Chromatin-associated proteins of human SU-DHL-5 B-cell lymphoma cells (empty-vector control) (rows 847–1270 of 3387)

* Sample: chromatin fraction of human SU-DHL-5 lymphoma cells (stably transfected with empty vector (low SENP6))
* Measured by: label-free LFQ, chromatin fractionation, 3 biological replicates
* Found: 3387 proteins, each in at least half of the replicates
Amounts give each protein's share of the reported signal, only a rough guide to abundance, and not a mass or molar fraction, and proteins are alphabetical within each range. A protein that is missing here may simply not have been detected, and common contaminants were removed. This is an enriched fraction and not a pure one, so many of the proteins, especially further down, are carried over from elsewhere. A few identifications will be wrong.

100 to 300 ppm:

| gene name | protein id | description |
| --- | --- | --- |
| AATF | Q9NY61 | Protein AATF |
| ABRACL | Q9P1F3 | Costars family protein ABRACL |
| ACAA2 | P42765 | 3-ketoacyl-CoA thiolase, mitochondrial |
| ACAT1 | P24752 | Acetyl-CoA acetyltransferase, mitochondrial |
| ACO2 | Q99798 | Aconitate hydratase, mitochondrial |
| ACP1 | P24666 | Low molecular weight phosphotyrosine protein phosphatase |
| ACTR1A | P61163 | Alpha-centractin |
| ACTR2 | P61160 | Actin-related protein 2 |
| ACTR3 | P61158 | Actin-related protein 3 |
| ADH5 | P11766 | Alcohol dehydrogenase class-3 |
| ADNP | Q9H2P0 | Activity-dependent neuroprotector homeobox protein |
| ADSL | P30566 | Adenylosuccinate lyase |
| AKR7A2 | O43488 | Aflatoxin B1 aldehyde reductase member 2 |
| ALDH18A1 | P54886 | Delta-1-pyrroline-5-carboxylate synthase |
| ANXA6 | P08133 | Annexin A6 |
| ANXA7 | P20073 | Annexin A7 |
| AP2B1 | P63010 | AP-2 complex subunit beta |
| APRT | P07741 | Adenine phosphoribosyltransferase |
| AQR | O60306 | RNA helicase aquarius |
| ARCN1 | P48444 | Coatomer subunit delta |
| ARF4 | P18085 | ADP-ribosylation factor 4 |
| ARF5 | P84085 | ADP-ribosylation factor 5 |
| ARIH2 | O95376 | E3 ubiquitin-protein ligase ARIH2 |
| ARPC1B | O15143 | Actin-related protein 2/3 complex subunit 1B |
| ARPC2 | O15144 | Actin-related protein 2/3 complex subunit 2 |
| ARPC3 | O15145 | Actin-related protein 2/3 complex subunit 3 |
| ASNS | P08243 | Asparagine synthetase [glutamine-hydrolyzing] |
| ATAD3B | Q5T9A4 | ATPase family AAA domain-containing protein 3B |
| ATP2A2 | P16615 | Sarcoplasmic/endoplasmic reticulum calcium ATPase 2 |
| ATP5F1C | P36542 | ATP synthase F(1) complex subunit gamma, mitochondrial |
| ATP5PB | P24539 | ATP synthase peripheral stalk subunit b, mitochondrial |
| ATXN10 | Q9UBB4 | Ataxin-10 |
| BACC1 | Q8IXM2 | BPTF-associated chromatin complex component 1 |
| BAX | Q07812 | Apoptosis regulator BAX |
| BMS1 | Q14692 | Ribosome biogenesis protein BMS1 homolog |
| BPNT1 | O95861 | 3'(2'),5'-bisphosphate nucleotidase 1 |
| BPTF | Q12830 | Nucleosome-remodeling factor subunit BPTF |
| BRD2 | P25440 | Bromodomain-containing protein 2 |
| BRD4 | O60885 | Bromodomain-containing protein 4 |
| C9orf78 | Q9NZ63 | Splicing factor C9orf78 |
| CAD | P27708 | Multifunctional protein CAD |
| CALCOCO1 | Q9P1Z2 | Calcium-binding and coiled-coil domain-containing protein 1 |
| CBX1 | P83916 | Chromobox protein homolog 1 |
| CD2BP2 | O95400 | CD2 antigen cytoplasmic tail-binding protein 2 |
| CDK1 | P06493 | Cyclin-dependent kinase 1 |
| CDK11B/CDK11A | P21127 | Cyclin-dependent kinase 11B |
| CDK12 | Q9NYV4 | Cyclin-dependent kinase 12 |
| CDKN2AIP | Q9NXV6 | CDKN2A-interacting protein |
| CDV3 | Q9UKY7 | Protein CDV3 homolog |
| CELF1 | Q92879 | CUGBP Elav-like family member 1 |
| CELF2 | O95319 | CUGBP Elav-like family member 2 |
| CETN2 | P41208 | Centrin-2 |
| CFDP1 | Q9UEE9 | Craniofacial development protein 1 |
| CHD1L | Q86WJ1 | Chromodomain-helicase-DNA-binding protein 1-like |
| CHD3 | Q12873 | Chromodomain-helicase-DNA-binding protein 3 |
| CHMP1A | Q9HD42 | Charged multivesicular body protein 1a |
| CHMP4B | Q9H444 | Charged multivesicular body protein 4b |
| CLTA | P09496 | Clathrin light chain A |
| CMPK1 | P30085 | UMP-CMP kinase |
| CMSS1 | Q9BQ75 | Protein CMSS1 |
| CMTR1 | Q8N1G2 | Cap-specific mRNA (nucleoside-2'-O-)-methyltransferase 1 |
| CNDP2 | Q96KP4 | Cytosolic non-specific dipeptidase |
| CNN2 | Q99439 | Calponin-2 |
| COIL | P38432 | Coilin |
| COPA | P53621 | Coatomer subunit alpha |
| COPB2 | P35606 | Coatomer subunit beta' |
| COPG1 | Q9Y678 | Coatomer subunit gamma-1 |
| COTL1 | Q14019 | Coactosin-like protein |
| COX4I1 | P13073 | Cytochrome c oxidase subunit 4 isoform 1, mitochondrial |
| CPSF1 | Q10570 | Cleavage and polyadenylation specificity factor subunit 1 |
| CPSF2 | Q9P2I0 | Cleavage and polyadenylation specificity factor subunit 2 |
| CPSF3 | Q9UKF6 | Cleavage and polyadenylation specificity factor subunit 3 |
| CSNK2A1/CSNK2A3 | P68400 | Casein kinase II subunit alpha |
| CSNK2B | P67870 | Casein kinase II subunit beta |
| CSRP1 | P21291 | Cysteine and glycine-rich protein 1 |
| CTNNBL1 | Q8WYA6 | Beta-catenin-like protein 1 |
| CUSTOS | Q96C57 | Protein CUSTOS |
| CUTC | Q9NTM9 | Copper homeostasis protein cutC homolog |
| CWF19L1 | Q69YN2 | CWF19-like protein 1 |
| CYFIP2 | Q96F07 | Cytoplasmic FMR1-interacting protein 2 |
| DBI | P07108 | Acyl-CoA-binding protein |
| DBNL | Q9UJU6 | Drebrin-like protein |
| DDB2 | Q92466 | DNA damage-binding protein 2 |
| DDX10 | Q13206 | Probable ATP-dependent RNA helicase DDX10 |
| DDX49 | Q9Y6V7 | Probable ATP-dependent RNA helicase DDX49 |
| DDX50 | Q9BQ39 | ATP-dependent RNA helicase DDX50 |
| DDX54 | Q8TDD1 | ATP-dependent RNA helicase DDX54 |
| DEPDC1 | Q5TB30 | DEP domain-containing protein 1A |
| DHX16 | O60231 | Pre-mRNA-splicing factor ATP-dependent RNA helicase DHX16 |
| DHX37 | Q8IY37 | Probable ATP-dependent RNA helicase DHX37 |
| DIMT1 | Q9UNQ2 | Dimethyladenosine transferase |
| DLAT | P10515 | Dihydrolipoyllysine-residue acetyltransferase component of pyruvate dehydrogenase complex, mitochondrial |
| DLD | P09622 | Dihydrolipoyl dehydrogenase, mitochondrial |
| DNM1L | O00429 | Dynamin-1-like protein |
| DNTTIP2 | Q5QJE6 | Deoxynucleotidyltransferase terminal-interacting protein 2 |
| DOK3 | Q7L591 | Docking protein 3 |
| DPY30 | Q9C005 | Protein dpy-30 homolog |
| DR1 | Q01658 | Protein Dr1 |
| DTYMK | P23919 | Thymidylate kinase |
| DYNC1H1 | Q14204 | Cytoplasmic dynein 1 heavy chain 1 |
| DYNLL1 | P63167 | Dynein light chain 1, cytoplasmic |
| EBP | Q15125 | 3-beta-hydroxysteroid-Delta(8),Delta(7)-isomerase |
| EED | O75530 | Polycomb protein EED |
| EEF1E1 | O43324 | Eukaryotic translation elongation factor 1 epsilon-1 |
| EHD1 | Q9H4M9 | EH domain-containing protein 1 |
| EIF2S2 | P20042 | Eukaryotic translation initiation factor 2 subunit 2 |
| EIF3A | Q14152 | Eukaryotic translation initiation factor 3 subunit A |
| EIF3C/EIF3CL | Q99613 | Eukaryotic translation initiation factor 3 subunit C |
| EIF3D | O15371 | Eukaryotic translation initiation factor 3 subunit D |
| EIF3E | P60228 | Eukaryotic translation initiation factor 3 subunit E |
| EIF3F | O00303 | Eukaryotic translation initiation factor 3 subunit F |
| EIF3G | O75821 | Eukaryotic translation initiation factor 3 subunit G |
| EIF3H | O15372 | Eukaryotic translation initiation factor 3 subunit H |
| EIF4A2 | Q14240 | Eukaryotic initiation factor 4A-II |
| EIF4B | P23588 | Eukaryotic translation initiation factor 4B |
| EIF5B | O60841 | Eukaryotic translation initiation factor 5B |
| EIF6 | P56537 | Eukaryotic translation initiation factor 6 |
| ELOA | Q14241 | Elongin-A |
| ENY2 | Q9NPA8 | Transcription and mRNA export factor ENY2 |
| ESD | P10768 | S-formylglutathione hydrolase |
| ESF1 | Q9H501 | ESF1 homolog |
| ETF1 | P62495 | Eukaryotic peptide chain release factor subunit 1 |
| ETFB | P38117 | Electron transfer flavoprotein subunit beta |
| EXOSC10 | Q01780 | Exosome complex component 10 |
| EXOSC2 | Q13868 | Exosome complex component RRP4 |
| EXOSC3 | Q9NQT5 | Exosome complex component RRP40 |
| EXOSC5 | Q9NQT4 | Exosome complex component RRP46 |
| EXOSC6 | Q5RKV6 | Exosome complex component MTR3 |
| EXOSC9 | Q06265 | Exosome complex component RRP45 |
| FAM98B | Q52LJ0 | Protein FAM98B |
| FKBP8 | Q14318 | Peptidyl-prolyl cis-trans isomerase FKBP8 |
| FRG1 | Q14331 | Protein FRG1 |
| G3BP1 | Q13283 | Ras GTPase-activating protein-binding protein 1 |
| GABARAPL2 | P60520 | Gamma-aminobutyric acid receptor-associated protein-like 2 |
| GALNT2 | Q10471 | Polypeptide N-acetylgalactosaminyltransferase 2 |
| GAR1 | Q9NY12 | H/ACA ribonucleoprotein complex subunit 1 |
| GARS1 | P41250 | Glycine--tRNA ligase |
| GLYR1 | Q49A26 | Cytokine-like nuclear factor N-PAC |
| GNB1 | P62873 | Guanine nucleotide-binding protein G(I)/G(S)/G(T) subunit beta-1 |
| GNL3 | Q9BVP2 | Guanine nucleotide-binding protein-like 3 |
| GOSR2 | O14653 | Golgi SNAP receptor complex member 2 |
| GOT2 | P00505 | Aspartate aminotransferase, mitochondrial |
| GPALPP1 | Q8IXQ4 | GPALPP motifs-containing protein 1 |
| GRWD1 | Q9BQ67 | Glutamate-rich WD repeat-containing protein 1 |
| GSR | P00390 | Glutathione reductase, mitochondrial |
| GTF2E1 | P29083 | General transcription factor IIE subunit 1 |
| HK1 | P19367 | Hexokinase-1 |
| HK2 | P52789 | Hexokinase-2 |
| HLA-A | P04439 | HLA class I histocompatibility antigen, A alpha chain |
| HLTF | Q14527 | Helicase-like transcription factor |
| HMCES | Q96FZ2 | Abasic site processing protein HMCES |
| HNRNPLL | Q8WVV9 | Heterogeneous nuclear ribonucleoprotein L-like |
| HOXC4 | P09017 | Homeobox protein Hox-C4 |
| HYOU1 | Q9Y4L1 | Hypoxia up-regulated protein 1 |
| IARS1 | P41252 | Isoleucine--tRNA ligase, cytoplasmic |
| IDI1 | Q13907 | Isopentenyl-diphosphate Delta-isomerase 1 |
| IMP4 | Q96G21 | U3 small nucleolar ribonucleoprotein protein IMP4 |
| IMPA1 | P29218 | Inositol monophosphatase 1 |
| INTS10 | Q9NVR2 | Integrator complex subunit 10 |
| INTS13 | Q9NVM9 | Integrator complex subunit 13 |
| IPO4 | Q8TEX9 | Importin-4 |
| IPO7 | O95373 | Importin-7 |
| IPO9 | Q96P70 | Importin-9 |
| IQGAP1 | P46940 | Ras GTPase-activating-like protein IQGAP1 |
| IREB2 | P48200 | Iron-responsive element-binding protein 2 |
| JPT1 | Q9UK76 | Jupiter microtubule associated homolog 1 |
| KARS1 | Q15046 | Lysine--tRNA ligase |
| KDM1A | O60341 | Lysine-specific histone demethylase 1A |
| KRR1 | Q13601 | KRR1 small subunit processome component homolog |
| LANCL1 | O43813 | Glutathione S-transferase LANCL1 |
| LARP7 | Q4G0J3 | La-related protein 7 |
| LEO1 | Q8WVC0 | RNA polymerase-associated protein LEO1 |
| LLPH | Q9BRT6 | Protein LLP homolog |
| LSM2 | Q9Y333 | U6 snRNA-associated Sm-like protein LSm2 |
| LYPLA1 | O75608 | Acyl-protein thioesterase 1 |
| MAP1S | Q66K74 | Microtubule-associated protein 1S |
| MAP2K3 | P46734 | Dual specificity mitogen-activated protein kinase kinase 3 |
| MAPRE2 | Q15555 | Microtubule-associated protein RP/EB family member 2 |
| MAT2B | Q9NZL9 | Methionine adenosyltransferase 2 subunit beta |
| MBD3 | O95983 | Methyl-CpG-binding domain protein 3 |
| MDC1 | Q14676 | Mediator of DNA damage checkpoint protein 1 |
| MED14 | O60244 | Mediator of RNA polymerase II transcription subunit 14 |
| MED24 | O75448 | Mediator of RNA polymerase II transcription subunit 24 |
| METTL3 | Q86U44 | N(6)-adenosine-methyltransferase catalytic subunit METTL3 |
| MGAM2 | Q2M2H8 | Probable maltase-glucoamylase 2 |
| MLEC | Q14165 | Malectin |
| MLH1 | P40692 | DNA mismatch repair protein Mlh1 |
| MORF4L1 | Q9UBU8 | Mortality factor 4-like protein 1 |
| MPG | P29372 | DNA-3-methyladenine glycosylase |
| MPHOSPH10 | O00566 | U3 small nucleolar ribonucleoprotein protein MPP10 |
| MPI | P34949 | Mannose-6-phosphate isomerase |
| MT-CO2 | P00403 | Cytochrome c oxidase subunit 2 |
| MTA3 | Q9BTC8 | Metastasis-associated protein MTA3 |
| MTPN | P58546 | Myotrophin |
| MTX2 | O75431 | Metaxin-2 |
| MVD | P53602 | Diphosphomevalonate decarboxylase |
| MVP | Q14764 | Major vault protein |
| MYL12A/MYL12B/MYL9 | P19105 | Myosin regulatory light chain 12A |
| MYL6 | P60660 | Myosin light polypeptide 6 |
| MYO18A | Q92614 | Unconventional myosin-XVIIIa |
| NAB2 | Q15742 | NGFI-A-binding protein 2 |
| NACA | E9PAV3 | Nascent polypeptide-associated complex subunit alpha, muscle-specific form |
| NAGK | Q9UJ70 | N-acetyl-D-glucosamine kinase |
| NARS1 | O43776 | Asparagine--tRNA ligase, cytoplasmic |
| NCAPD3 | P42695 | Condensin-2 complex subunit D3 |
| NCAPG | Q9BPX3 | Condensin complex subunit 3 |
| NCAPH | Q15003 | Condensin complex subunit 2 |
| NCOA5 | Q9HCD5 | Nuclear receptor coactivator 5 |
| NELFA | Q9H3P2 | Negative elongation factor A |
| NOL10 | Q9BSC4 | Nucleolar protein 10 |
| NOL11 | Q9H8H0 | Nucleolar protein 11 |
| NOMO1 | Q15155 | BOS complex subunit NOMO1 |
| NOP14 | P78316 | Nucleolar protein 14 |
| NOP16 | Q9Y3C1 | Nucleolar protein 16 |
| NSUN5 | Q96P11 | 28S rRNA (cytosine-C(5))-methyltransferase |
| NTMT1 | Q9BV86 | N-terminal Xaa-Pro-Lys N-methyltransferase 1 |
| NUDC | Q9Y266 | Nuclear migration protein nudC |
| NUP153 | P49790 | Nuclear pore complex protein Nup153 |
| NUP160 | Q12769 | Nuclear pore complex protein Nup160 |
| NUP205 | Q92621 | Nuclear pore complex protein Nup205 |
| NUP35 | Q8NFH5 | Nucleoporin NUP35 |
| NUP37 | Q8NFH4 | Nucleoporin Nup37 |
| NUP50 | Q9UKX7 | Nuclear pore complex protein Nup50 |
| NUP85 | Q9BW27 | Nuclear pore complex protein Nup85 |
| NUP88 | Q99567 | Nuclear pore complex protein Nup88 |
| NUP98 | P52948 | Nuclear pore complex protein Nup98-Nup96 |
| NUSAP1 | Q9BXS6 | Nucleolar and spindle-associated protein 1 |
| OARD1 | Q9Y530 | ADP-ribose glycohydrolase OARD1 |
| OAT | P04181 | Ornithine aminotransferase, mitochondrial |
| OGFR | Q9NZT2 | Opioid growth factor receptor |
| OGT | O15294 | UDP-N-acetylglucosamine--peptide N-acetylglucosaminyltransferase 110 kDa subunit |
| OSTF1 | Q92882 | Osteoclast-stimulating factor 1 |
| PAFAH1B1 | P43034 | Platelet-activating factor acetylhydrolase IB subunit beta |
| PAPOLA | P51003 | Poly(A) polymerase alpha |
| PBRM1 | Q86U86 | Protein polybromo-1 |
| PCMT1 | P22061 | Protein-L-isoaspartate(D-aspartate) O-methyltransferase |
| PDAP1 | Q13442 | 28 kDa heat- and acid-stable phosphoprotein |
| PDCD6 | O75340 | Programmed cell death protein 6 |
| PFKL | P17858 | ATP-dependent 6-phosphofructokinase, liver type |
| PFKP | Q01813 | ATP-dependent 6-phosphofructokinase, platelet type |
| PGAM5 | Q96HS1 | Serine/threonine-protein phosphatase PGAM5, mitochondrial |
| PGM1 | P36871 | Phosphoglucomutase-1 |
| PHAX | Q9H814 | Phosphorylated adapter RNA export protein |
| PIN1 | Q13526 | Peptidyl-prolyl cis-trans isomerase NIMA-interacting 1 |
| PIN4 | Q9Y237 | Peptidyl-prolyl cis-trans isomerase NIMA-interacting 4 |
| PLAA | Q9Y263 | Phospholipase A-2-activating protein |
| PLEK | P08567 | Pleckstrin |
| PML | P29590 | Protein PML |
| PNPT1 | Q8TCS8 | Polyribonucleotide nucleotidyltransferase 1, mitochondrial |
| POGZ | Q7Z3K3 | Pogo transposable element with ZNF domain |
| POLD3 | Q15054 | DNA polymerase delta subunit 3 |
| POLR1E | Q9GZS1 | DNA-directed RNA polymerase I subunit RPA49 |
| POLR1G | O15446 | DNA-directed RNA polymerase I subunit RPA34 |
| POLR2B | P30876 | DNA-directed RNA polymerase II subunit RPB2 |
| POLR2C | P19387 | DNA-directed RNA polymerase II subunit RPB3 |
| POU2F1/POU2F3 | P14859 | POU domain, class 2, transcription factor 1 |
| PPA2 | Q9H2U2 | Inorganic pyrophosphatase 2, mitochondrial |
| PPAN | Q9NQ55 | Suppressor of SWI4 1 homolog |
| PPIE | Q9UNP9 | Peptidyl-prolyl cis-trans isomerase E |
| PPIG | Q13427 | Peptidyl-prolyl cis-trans isomerase G |
| PPIH | O43447 | Peptidyl-prolyl cis-trans isomerase H |
| PPIL1 | Q9Y3C6 | Peptidyl-prolyl cis-trans isomerase-like 1 |
| PPP2CA/PPP2CB | P67775 | Serine/threonine-protein phosphatase 2A catalytic subunit alpha isoform |
| PPP6C | O00743 | Serine/threonine-protein phosphatase 6 catalytic subunit |
| PRDX5 | P30044 | Peroxiredoxin-5, mitochondrial |
| PRKCSH | P14314 | Glucosidase 2 subunit beta |
| PRP4K | Q13523 | Serine/threonine-protein kinase PRP4 homolog |
| PRPF38B | Q5VTL8 | Pre-mRNA-splicing factor 38B |
| PRPS1 | P60891 | Ribose-phosphate pyrophosphokinase 1 |
| PSMA4 | P25789 | Proteasome subunit alpha type-4 |
| PSMA7 | O14818 | Proteasome subunit alpha type-7 |
| PSMD1 | Q99460 | 26S proteasome non-ATPase regulatory subunit 1 |
| PSMD11 | O00231 | 26S proteasome non-ATPase regulatory subunit 11 |
| PSMD12 | O00232 | 26S proteasome non-ATPase regulatory subunit 12 |
| PSMD14 | O00487 | 26S proteasome non-ATPase regulatory subunit 14 |
| PSMD6 | Q15008 | 26S proteasome non-ATPase regulatory subunit 6 |
| PTPN1 | P18031 | Tyrosine-protein phosphatase non-receptor type 1 |
| PUM3 | Q15397 | Pumilio homolog 3 |
| PYCR1 | P32322 | Pyrroline-5-carboxylate reductase 1, mitochondrial |
| RAB10 | P61026 | Ras-related protein Rab-10 |
| RAB11B/RAB11A | Q15907 | Ras-related protein Rab-11B |
| RAB1B | Q9H0U4 | Ras-related protein Rab-1B |
| RAC1/RAC3 | P63000 | Ras-related C3 botulinum toxin substrate 1 |
| RAD23A | P54725 | UV excision repair protein RAD23 homolog A |
| RAMAC/RAMACL | Q9BTL3 | RNA guanine-N7 methyltransferase activating subunit |
| RBFOX2/RBFOX1 | O43251 | RNA binding protein fox-1 homolog 2 |
| RBM22 | Q9NW64 | Pre-mRNA-splicing factor RBM22 |
| RBM4 | Q9BWF3 | RNA-binding protein 4 |
| RBM42 | Q9BTD8 | RNA-binding protein 42 |
| RCOR1 | Q9UKL0 | REST corepressor 1 |
| RFC1 | P35251 | Replication factor C subunit 1 |
| RHOA | P61586 | Transforming protein RhoA |
| RHOG | P84095 | Rho-related GTP-binding protein RhoG |
| RIF1 | Q5UIP0 | Telomere-associated protein RIF1 |
| RING1 | Q06587 | E3 ubiquitin-protein ligase RING1 |
| RNF40 | O75150 | E3 ubiquitin-protein ligase BRE1B |
| RNPEP | Q9H4A4 | Aminopeptidase B |
| RPA3 | P35244 | Replication protein A 14 kDa subunit |
| RPF2 | Q9H7B2 | Ribosome production factor 2 homolog |
| RPIA | P49247 | Ribose-5-phosphate isomerase |
| RPL34 | P49207 | Large ribosomal subunit protein eL34 |
| RPL36 | Q9Y3U8 | Large ribosomal subunit protein eL36 |
| RPL37A | P61513 | Large ribosomal subunit protein eL43 |
| RPS12 | P25398 | Small ribosomal subunit protein eS12 |
| RPS15 | P62841 | Small ribosomal subunit protein uS19 |
| RPS19 | P39019 | Small ribosomal subunit protein eS19 |
| RPS27 | P42677 | Small ribosomal subunit protein eS27 |
| RPS28 | P62857 | Small ribosomal subunit protein eS28 |
| RRP7A | Q9Y3A4 | Ribosomal RNA-processing protein 7 homolog A |
| RRP8 | O43159 | Ribosomal RNA-processing protein 8 |
| RRP9 | O43818 | U3 small nucleolar RNA-interacting protein 2 |
| RSRC2 | Q7L4I2 | Arginine/serine-rich coiled-coil protein 2 |
| RTCA | O00442 | RNA 3'-terminal phosphate cyclase |
| RTF1 | Q92541 | RNA polymerase-associated protein RTF1 homolog |
| SAFB2 | Q14151 | Scaffold attachment factor B2 |
| SAMHD1 | Q9Y3Z3 | Deoxynucleoside triphosphate triphosphohydrolase SAMHD1 |
| SAMM50 | Q9Y512 | Sorting and assembly machinery component 50 homolog |
| SBNO1 | A3KN83 | Protein strawberry notch homolog 1 |
| SCAF11 | Q99590 | Protein SCAF11 |
| SCAF4 | O95104 | SR-related and CTD-associated factor 4 |
| SDHA | P31040 | Succinate dehydrogenase [ubiquinone] flavoprotein subunit, mitochondrial |
| SEH1L | Q96EE3 | Nucleoporin SEH1 |
| SEPHS1 | P49903 | Selenide, water dikinase 1 |
| SF3B4 | Q15427 | Splicing factor 3B subunit 4 |
| SIRT6 | Q8N6T7 | NAD-dependent protein deacylase sirtuin-6 |
| SKIC8 | Q9GZS3 | Superkiller complex protein 8 |
| SKP1 | P63208 | S-phase kinase-associated protein 1 |
| SLC25A1 | P53007 | Tricarboxylate transport protein, mitochondrial |
| SLC25A4 | P12235 | ADP/ATP translocase 1 |
| SMARCA2 | P51531 | SWI/SNF-related matrix-associated actin-dependent regulator of chromatin subfamily A member 2 |
| SMARCA4 | P51532 | SWI/SNF-related matrix-associated actin-dependent regulator of chromatin subfamily A member 4 |
| SMARCC1 | Q92922 | SWI/SNF complex subunit SMARCC1 |
| SMARCD2 | Q92925 | SWI/SNF-related matrix-associated actin-dependent regulator of chromatin subfamily D member 2 |
| SMARCE1 | Q969G3 | SWI/SNF-related matrix-associated actin-dependent regulator of chromatin subfamily E member 1 |
| SMC1B | Q8NDV3 | Structural maintenance of chromosomes protein 1B |
| SMCHD1 | A6NHR9 | Structural maintenance of chromosomes flexible hinge domain-containing protein 1 |
| SMNDC1 | O75940 | Survival of motor neuron-related-splicing factor 30 |
| SNRPC | P09234 | U1 small nuclear ribonucleoprotein C |
| SNUPN | O95149 | Snurportin-1 |
| SNX2 | O60749 | Sorting nexin-2 |
| SOD1 | P00441 | Superoxide dismutase [Cu-Zn] |
| SP100 | P23497 | Nuclear autoantigen Sp-100 |
| SP3 | Q02447 | Transcription factor Sp3 |
| SPCS2 | Q15005 | Signal peptidase complex subunit 2 |
| SPEN | Q96T58 | Msx2-interacting protein |
| SQSTM1 | Q13501 | Sequestosome-1 |
| SRM | P19623 | Spermidine synthase |
| SRPRA | P08240 | Signal recognition particle receptor subunit alpha |
| SSR1 | P43307 | Translocon-associated protein subunit alpha |
| STRBP | Q96SI9 | Spermatid perinuclear RNA-binding protein |
| STXBP2 | Q15833 | Syntaxin-binding protein 2 |
| SUGT1 | Q9Y2Z0 | Protein SGT1 homolog |
| SYF2 | O95926 | Pre-mRNA-splicing factor SYF2 |
| SYK | P43405 | Tyrosine-protein kinase SYK |
| SYMPK | Q92797 | Symplekin |
| TARS1 | P26639 | Threonine--tRNA ligase 1, cytoplasmic |
| TBL1XR1 | Q9BZK7 | F-box-like/WD repeat-containing protein TBL1XR1 |
| TECR | Q9NZ01 | Very-long-chain enoyl-CoA reductase |
| TEX10 | Q9NXF1 | Testis-expressed protein 10 |
| THOC1 | Q96FV9 | THO complex subunit 1 |
| THOC2 | Q8NI27 | THO complex subunit 2 |
| THOC3 | Q96J01 | THO complex subunit 3 |
| THOC5 | Q13769 | THO complex subunit 5 |
| THOC6 | Q86W42 | THO complex subunit 6 |
| THUMPD1 | Q9NXG2 | THUMP domain-containing protein 1 |
| TIA1 | P31483 | Cytotoxic granule associated RNA binding protein TIA1 |
| TMA16 | Q96EY4 | Translation machinery-associated protein 16 |
| TMED9 | Q9BVK6 | Transmembrane emp24 domain-containing protein 9 |
| TMT1A | Q9H8H3 | Thiol S-methyltransferase TMT1A |
| TNPO3 | Q9Y5L0 | Transportin-3 |
| TOX4 | O94842 | TOX high mobility group box family member 4 |
| TPM3 | P06753 | Tropomyosin alpha-3 chain |
| TPX2 | Q9ULW0 | Targeting protein for Xklp2 |
| TRAP1 | Q12931 | Heat shock protein 75 kDa, mitochondrial |
| TRIP12 | Q14669 | E3 ubiquitin-protein ligase TRIP12 |
| TRMT112 | Q9UI30 | Multifunctional methyltransferase subunit TRM112-like protein |
| TRMT61A | Q96FX7 | tRNA (adenine(58)-N(1))-methyltransferase catalytic subunit TRMT61A |
| TTC1 | Q99614 | Tetratricopeptide repeat protein 1 |
| TXN | P10599 | Thioredoxin |
| UBQLN1 | Q9UMX0 | Ubiquilin-1 |
| UBR4 | Q5T4S7 | E3 ubiquitin-protein ligase UBR4 |
| UBR5 | O95071 | E3 ubiquitin-protein ligase UBR5 |
| UBR7 | Q8N806 | Putative E3 ubiquitin-protein ligase UBR7 |
| UBXN1 | Q04323 | UBX domain-containing protein 1 |
| UCHL5 | Q9Y5K5 | Ubiquitin carboxyl-terminal hydrolase isozyme L5 |
| UHRF1 | Q96T88 | E3 ubiquitin-protein ligase UHRF1 |
| URB1 | O60287 | Nucleolar pre-ribosomal-associated protein 1 |
| USP14 | P54578 | Ubiquitin carboxyl-terminal hydrolase 14 |
| USP3 | Q9Y6I4 | Ubiquitin carboxyl-terminal hydrolase 3 |
| UTP14A | Q9BVJ6 | U3 small nucleolar RNA-associated protein 14 homolog A |
| UTP3 | Q9NQZ2 | Something about silencing protein 10 |
| UTP6 | Q9NYH9 | U3 small nucleolar RNA-associated protein 6 homolog |
| VIRMA | Q69YN4 | Protein virilizer homolog |
| VPS33A | Q96AX1 | Vacuolar protein sorting-associated protein 33A |
| VPS4B | O75351 | Vacuolar protein sorting-associated protein 4B |
| WARS1 | P23381 | Tryptophan--tRNA ligase, cytoplasmic |
| WAS | P42768 | Actin nucleation-promoting factor WAS |
| WDHD1 | O75717 | WD repeat and HMG-box DNA-binding protein 1 |
| WDR3 | Q9UNX4 | WD repeat-containing protein 3 |
| WDR33 | Q9C0J8 | pre-mRNA 3' end processing protein WDR33 |
| WDR46 | O15213 | WD repeat-containing protein 46 |
| WDR82 | Q6UXN9 | WD repeat-containing protein 82 |
| XPC | Q01831 | DNA repair protein complementing XP-C cells |
| XPO7 | Q9UIA9 | Exportin-7 |
| XPOT | O43592 | Exportin-T |
| XRCC1 | P18887 | DNA repair protein XRCC1 |
| YARS1 | P54577 | Tyrosine--tRNA ligase, cytoplasmic |
| YARS2 | Q9Y2Z4 | Tyrosine--tRNA ligase, mitochondrial |
| YBX1 | P67809 | Y-box-binding protein 1 |
| YWHAH | Q04917 | 14-3-3 protein eta |
| YY1 | P25490 | Transcriptional repressor protein YY1 |
| ZC3H11A | O75152 | Zinc finger CCCH domain-containing protein 11A |
| ZC3H14 | Q6PJT7 | Zinc finger CCCH domain-containing protein 14 |
| ZC3H18 | Q86VM9 | Zinc finger CCCH domain-containing protein 18 |
| ZC3H4 | Q9UPT8 | Zinc finger CCCH domain-containing protein 4 |
| ZCCHC8 | Q6NZY4 | Zinc finger CCHC domain-containing protein 8 |
| ZFR | Q96KR1 | Zinc finger RNA-binding protein |
| ZHX2 | Q9Y6X8 | Zinc fingers and homeoboxes protein 2 |
| ZNF326 | Q5BKZ1 | DBIRD complex subunit ZNF326 |
| ZNF384 | Q8TF68 | Zinc finger protein 384 |
| ZNF512 | Q96ME7 | Zinc finger protein 512 |
| ZNF787 | Q6DD87 | Zinc finger protein 787 |
| ZRANB2 | O95218 | Zinc finger Ran-binding domain-containing protein 2 |
| ZW10 | O43264 | Centromere/kinetochore protein zw10 homolog |